== Danio rerio ufsp2 Ufm1-specific protease 2 ==

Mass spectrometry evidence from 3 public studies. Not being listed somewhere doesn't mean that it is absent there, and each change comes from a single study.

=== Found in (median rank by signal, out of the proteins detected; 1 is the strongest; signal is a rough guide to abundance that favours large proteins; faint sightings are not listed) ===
• embryo — rank 3200 of 7700 (1 study)
• larval trunk — rank 3800 of 5700 (1 study)
• PAC2 cells — rank 4300 of 6400 (1 study)